Title: Glycine max LOC100798459 – Triosephosphate isomerase, chloroplastic [C6TK33]

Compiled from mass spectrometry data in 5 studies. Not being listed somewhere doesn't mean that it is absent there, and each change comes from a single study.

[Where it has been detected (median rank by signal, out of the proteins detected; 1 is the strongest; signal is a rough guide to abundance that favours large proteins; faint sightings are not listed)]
- leaf; rank 460 of 1800 (4 studies, 160 to 1400)
- root; rank 920 of 5500 (1 study)
- leaf (Glycine max with Tetranychus urticae); rank 400 of 840 (1 study)

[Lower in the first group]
- roots including hypocotyl of 4-day-old soybean seedlings, cultivar Enrei; flooding (2 days) vs non-flooded, in wild type: 1.6x (n=3)